**Homo sapiens LURAP1 Leucine rich adaptor protein 1**

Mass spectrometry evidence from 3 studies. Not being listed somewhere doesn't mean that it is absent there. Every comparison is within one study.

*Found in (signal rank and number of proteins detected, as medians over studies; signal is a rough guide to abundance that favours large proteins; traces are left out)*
prefrontal cortex — rank 5600 of 8500 (1 study)

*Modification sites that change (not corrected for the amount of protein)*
S118 phosphorylation (Q96LR2): 10% serum (10 min) vs untreated [human cardiac myocytes (HCM) in culture]: 4.8× lower (n=4)
S213 phosphorylation (Q96LR2): 4 days vs 0 min of differentiation [human pluripotent stem cells differentiating into cerebral organoids]: 1.5× lower (n=4)
S213 phosphorylation (Q96LR2): 8 days vs 0 min of differentiation [human pluripotent stem cells differentiating into cerebral organoids]: 1.6× lower (n=4)